**Cricetulus griseus H671_1g2915 – Guanine nucleotide-binding protein subunit beta-4**

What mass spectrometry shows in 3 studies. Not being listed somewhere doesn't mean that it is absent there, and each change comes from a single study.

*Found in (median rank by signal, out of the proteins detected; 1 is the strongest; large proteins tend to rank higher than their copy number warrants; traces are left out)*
CHO-K1 cells — no. 2200 of 5000 (2 studies, 1600 to 2800)
CHO-K1GS cells — no. 2700 of 4700 (1 study)

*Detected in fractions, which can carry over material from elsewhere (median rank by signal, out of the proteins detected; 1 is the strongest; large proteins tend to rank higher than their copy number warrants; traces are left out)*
CHO cells, subcellular fractions pooled — no. 430 of 4600 (1 study)